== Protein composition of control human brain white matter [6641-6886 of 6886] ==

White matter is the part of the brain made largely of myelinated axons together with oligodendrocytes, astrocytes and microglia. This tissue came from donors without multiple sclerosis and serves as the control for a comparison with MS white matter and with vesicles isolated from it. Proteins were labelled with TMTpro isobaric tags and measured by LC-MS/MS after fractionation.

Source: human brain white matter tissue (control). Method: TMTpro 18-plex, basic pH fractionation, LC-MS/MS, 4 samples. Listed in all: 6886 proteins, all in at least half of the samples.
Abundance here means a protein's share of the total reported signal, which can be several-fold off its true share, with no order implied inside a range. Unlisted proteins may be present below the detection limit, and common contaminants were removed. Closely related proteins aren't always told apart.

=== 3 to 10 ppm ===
gene,name
ARHGAP27,Rho GTPase-activating protein 27
ARHGAP29,Rho GTPase-activating protein 29
C1QTNF5,Complement C1q tumor necrosis factor-related protein 5
CACNG3,Voltage-dependent calcium channel gamma-3 subunit
CARD8,Caspase recruitment domain-containing protein 8
CD99,CD99 antigen
CFDP1,Craniofacial development protein 1
COL4A4,Collagen alpha-4(IV) chain
CRIP1,Cysteine-rich protein 1
CUL7,Cullin-7
DDX41,Probable ATP-dependent RNA helicase DDX41
EGFL8,Epidermal growth factor-like protein 8
F5H5T6,"Succinate dehydrogenase assembly factor 2, mitochondrial"
FAM126A,Hyccin
FAR1,Fatty acyl-CoA reductase 1
FERMT1,Fermitin family homolog 1
FOXK1,Forkhead box protein K1
GCC1,GRIP and coiled-coil domain-containing protein 1
GNA15,Guanine nucleotide-binding protein subunit alpha-15
GP1BB,Platelet glycoprotein Ib beta chain
GSDMD,Gasdermin-D
H1-5,Histone H1.5
HBE1,Hemoglobin subunit epsilon
HK3,Hexokinase-3
HSPA1L,Heat shock 70 kDa protein 1-like
IMPDH1,Inosine-5'-monophosphate dehydrogenase
JMJD6,Bifunctional arginine demethylase and lysyl-hydroxylase JMJD6
KCNJ6,G protein-activated inward rectifier potassium channel 2
KCNT1,Potassium channel subfamily T member 1
KIT,Mast/stem cell growth factor receptor Kit
LIMS2,LIM and senescent cell antigen-like-containing domain protein 2
MAP3K9,Mitogen-activated protein kinase kinase kinase
MATK,Tyrosine-protein kinase
MDM1,Nuclear protein MDM1
MED12,Mediator of RNA polymerase II transcription subunit 12
MEGF10,Multiple epidermal growth factor-like domains protein 10
NFIA,Nuclear factor 1
NOS1AP,Carboxyl-terminal PDZ ligand of neuronal nitric oxide synthase protein
NUDT15,Nucleotide triphosphate diphosphatase NUDT15
PGAP4,GPI-N-acetylgalactosamine transferase PGAP4
PKIA,cAMP-dependent protein kinase inhibitor alpha
PODXL2,Podocalyxin-like protein 2
PRX,Periaxin
RNF220,E3 ubiquitin-protein ligase RNF220
S100A4,Protein S100-A4
SCAMP2,Secretory carrier-associated membrane protein 2
SDCCAG8,Serologically defined colon cancer antigen 8
SGSM2,Small G protein signaling modulator 2
SLC25A53,Solute carrier family 25 member 53
SMARCD2,SWI/SNF-related matrix-associated actin-dependent regulator of chromatin subfamily D member 2
SPECC1L,Cytospin-A
STRIP2,Striatin-interacting protein 2
TBC1D10A,TBC1 domain family member 10A
TBC1D8,TBC1 domain family member 8
TCTN2,Tectonic-2
TDRD3,Tudor domain-containing protein 3
THBS2,Thrombospondin-2
TMT1B,Thiol S-methyltransferase TMT1B
TRMT5,tRNA (guanine(37)-N(1))-methyltransferase
TUBGCP6,Gamma-tubulin complex component 6
UBA52,60S ribosomal protein L40
UTP18,U3 small nucleolar RNA-associated protein 18 homolog
VEZF1,Vascular endothelial zinc finger 1
ZNF22,Zinc finger protein 22

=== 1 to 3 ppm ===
gene,name
A0A1W2PRB8,Cofactor required for Sp1 transcriptional activation subunit 6
ABHD17A,Alpha/beta hydrolase domain-containing protein 17A
ACTG1,"Actin, cytoplasmic 2"
ACTL6A,Actin-like protein 6A
AFG2B,ATPase family gene 2 protein homolog B
AFTPH,Aftiphilin
AKR1B15,Aldo-keto reductase family 1 member B15
AMT,"Aminomethyltransferase, mitochondrial"
ANKHD1,Ankyrin repeat and KH domain-containing protein 1
ANKRD13B,Ankyrin repeat domain-containing protein 13B
ANKRD45,Ankyrin repeat domain-containing protein 45
ANKRD54,Ankyrin repeat domain-containing protein 54
APAF1,Apoptotic protease-activating factor 1
ARHGAP31,Rho GTPase-activating protein 31
ARHGAP33,Rho GTPase-activating protein 33
ASIC2,Acid-sensing ion channel 2
ATG14,Beclin 1-associated autophagy-related key regulator
ATP4A,Potassium-transporting ATPase alpha chain 1
B3GAT2,Galactosylgalactosylxylosylprotein 3-beta-glucuronosyltransferase
BBS4,BBSome complex member BBS4
BCHE,Carboxylic ester hydrolase
BOD1L1,Biorientation of chromosomes in cell division protein 1-like 1
BPTF,Nucleosome-remodeling factor subunit BPTF
BRD9,Bromodomain-containing protein 9
C1orf50,Uncharacterized protein C1orf50
CA10,Carbonic anhydrase-related protein 10
CA5B,"Carbonic anhydrase 5B, mitochondrial"
CCDC149,Coiled-coil domain-containing protein 149
CCDC85C,Coiled-coil domain-containing protein 85C
CCT6B,T-complex protein 1 subunit zeta-2
CD5L,CD5 antigen-like
CHRD,Chordin
CNNM4,Metal transporter CNNM4
CNTN3,Contactin-3
COMMD3,COMM domain-containing protein 3
CORO6,Coronin
CORO7,Coronin-7
CUX1,Protein CASP
CYB561,Cytochrome b-561
DDX27,Probable ATP-dependent RNA helicase DDX27
DENND2B,DENN domain-containing protein 2B
DHX35,Probable ATP-dependent RNA helicase DHX35
DMAC2,Distal membrane-arm assembly complex protein 2
DPYD,Dihydropyrimidine dehydrogenase [NADP(+)]
DZIP3,E3 ubiquitin-protein ligase DZIP3
EIF1AD,Eukaryotic translation initiation factor 1A domain-containing protein
EIF5A2,Eukaryotic translation initiation factor 5A-2
EPHA6,Ephrin type-A receptor 6
ERCC1,DNA excision repair protein ERCC-1
FBXO31,F-box only protein 31
FCN3,Ficolin-3
FGR,Tyrosine-protein kinase Fgr
FKBP9,Peptidyl-prolyl cis-trans isomerase FKBP9
FNBP1L,Formin-binding protein 1-like
FOXO3B,Forkhead box protein O3B
GIPC3,PDZ domain-containing protein GIPC3
GOLPH3L,Golgi phosphoprotein 3-like
GTF2B,Transcription initiation factor IIB
GTF3C3,General transcription factor 3C polypeptide 3
H1-3,Histone H1.3
H3C15,Histone H3.2
HACL1,2-hydroxyacyl-CoA lyase 1
HGH1,Protein HGH1 homolog
HLA-B,"HLA class I histocompatibility antigen, B alpha chain"
HLA-DPB1,"HLA class II histocompatibility antigen, DP beta 1 chain"
ICMT,Protein-S-isoprenylcysteine O-methyltransferase
IFT25,Intraflagellar transport protein 25 homolog
IGHA2,Immunoglobulin heavy constant alpha 2
IGHV1OR15-1,Immunoglobulin heavy variable 1/OR15-1 (non-functional)
IGHV3-74,Immunoglobulin heavy variable 3-74
INTS3,Integrator complex subunit 3
ITGA5,Integrin alpha-5
JCHAIN,Immunoglobulin J chain
KAT8,Histone acetyltransferase KAT8
KBTBD2,Kelch repeat and BTB domain-containing protein 2
KIF13A,Kinesin-like protein KIF13A
KLHDC3,Kelch domain-containing protein 3
KLHL32,Kelch-like protein 32
KLHL5,Kelch-like protein 5
LRFN5,Leucine-rich repeat and fibronectin type-III domain-containing protein 5
LRRC41,Leucine-rich repeat-containing protein 41
LYRM7,Complex III assembly factor LYRM7
MAP3K6,Mitogen-activated protein kinase kinase kinase 6
MED14,Mediator of RNA polymerase II transcription subunit 14
MMP9,Matrix metalloproteinase-9
MPPED2,Metallophosphoesterase MPPED2
MRPL3,Large ribosomal subunit protein uL3m
MVB12A,Multivesicular body subunit 12A
MYH7B,Myosin-7B
MZT2B,Mitotic-spindle organizing protein 2B
N4BP2L1,NEDD4-binding protein 2-like 1
NAA16,"N-alpha-acetyltransferase 16, NatA auxiliary subunit"
NACA4P,Putative nascent polypeptide-associated complex subunit alpha-like protein
NANP,N-acylneuraminate-9-phosphatase
NFIB,Nuclear factor 1 B-type
NGB,Neuroglobin
NIPA1,Magnesium transporter NIPA1
NIPBL,Nipped-B protein
NOL6,Nucleolar protein 6
ORC5,Origin recognition complex subunit 5
PARD6A,Partitioning defective 6 homolog alpha
PARN,Poly(A)-specific ribonuclease PARN
PLCG2,"1-phosphatidylinositol 4,5-bisphosphate phosphodiesterase gamma-2"
PLXDC1,Plexin domain-containing protein 1
PNMA6F,Paraneoplastic antigen Ma6F
POLB,DNA polymerase beta
POLR3C,DNA-directed RNA polymerase III subunit RPC3
POMT2,Protein O-mannosyl-transferase 2
PRICKLE1,Prickle-like protein 1
PSMG3,Proteasome assembly chaperone 3
PYCR1,"Pyrroline-5-carboxylate reductase 1, mitochondrial"
RAB3IL1,Guanine nucleotide exchange factor for Rab-3A
RAB8B,Ras-related protein Rab-8B
RABL2B,Rab-like protein 2B
RANBP10,Ran-binding protein 10
RASGRP3,Ras guanyl-releasing protein 3
RCSD1,CapZ-interacting protein
RFC3,Replication factor C subunit 3
RGR,RPE-retinal G protein-coupled receptor
RHBDF1,Inactive rhomboid protein 1
RRAGD,Ras-related GTP-binding protein D
RYR3,Ryanodine receptor 3
SARAF,Store-operated calcium entry-associated regulatory factor
SASH3,SAM and SH3 domain-containing protein 3
SAT2,Thialysine N-epsilon-acetyltransferase
SEMA3A,Semaphorin-3A
SFN,14-3-3 protein sigma
SHC2,SHC-transforming protein 2
SLC25A30,Kidney mitochondrial carrier protein 1
SLC4A7,Sodium bicarbonate cotransporter 3
SLC6A8,Sodium- and chloride-dependent creatine transporter 1
SLC7A6,Y+L amino acid transporter 2
SMARCAD1,SWI/SNF-related matrix-associated actin-dependent regulator of chromatin subfamily A containing DEAD/H box 1
SNX21,Sorting nexin-21
SOWAHB,Ankyrin repeat domain-containing protein SOWAHB
SOX8,Transcription factor SOX-8
SPRED2,"Sprouty-related, EVH1 domain-containing protein 2"
SSBP2,Single-stranded DNA-binding protein 2
STAG1,Cohesin subunit SA-1
STARD5,StAR-related lipid transfer protein 5
STOML1,Stomatin-like protein 1
SULT1A4,Sulfotransferase 1A4
SYK,Tyrosine-protein kinase SYK
TBC1D25,TBC1 domain family member 25
TBL1X,F-box-like/WD repeat-containing protein TBL1X
TCIRG1,V-type proton ATPase 116 kDa subunit a 3
TMEM130,Transmembrane protein 130
TNRC6C,Trinucleotide repeat-containing gene 6C protein
TOGARAM1,"KIAA0423, isoform CRA_a"
TRIM24,Transcription intermediary factor 1-alpha
TRIM56,E3 ubiquitin-protein ligase TRIM56
TSPAN5,Tetraspanin-5
TSPO,Translocator protein
TUBB8B,Tubulin beta 8B
ULK2,Serine/threonine-protein kinase ULK2
UNC13B,Protein unc-13 homolog B
VAMP5,Vesicle-associated membrane protein 5
WWP1,NEDD4-like E3 ubiquitin-protein ligase WWP1
XPO6,Exportin-6
ZNF830,Zinc finger protein 830
ZNG1B,Zinc-regulated GTPase metalloprotein activator 1B

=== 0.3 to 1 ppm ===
symbol,description
A0A3B3ITR4,Krev interaction trapped protein 1
ALKBH8,tRNA (carboxymethyluridine(34)-5-O)-methyltransferase ALKBH8
ANGEL2,Protein angel homolog 2
ANKRD50,Ankyrin repeat domain-containing protein 50
CELF5,CUGBP Elav-like family member 5
CLIC6,Chloride intracellular channel protein 6
DRP2,Dystrophin-related protein 2
FAHD2B,"Oxaloacetate tautomerase FAHD2B, mitochondrial"
FEM1B,Protein fem-1 homolog B
GON7,EKC/KEOPS complex subunit GON7
HBG2,Hemoglobin subunit gamma-2
HLA-H,"Putative HLA class I histocompatibility antigen, alpha chain H"
LYAR,Cell growth-regulating nucleolar protein
MT1X,Metallothionein-1X
MTHFD2L,"Bifunctional methylenetetrahydrofolate dehydrogenase/cyclohydrolase 2, mitochondrial"
MYO5C,Unconventional myosin-Vc
PDE8B,"High affinity cAMP-specific and IBMX-insensitive 3',5'-cyclic phosphodiesterase 8B"
POMT1,Protein O-mannosyl-transferase 1
POTEKP,Putative beta-actin-like protein 3
TLE3,Transducin-like enhancer protein 3
TMEM165,Putative divalent cation/proton antiporter TMEM165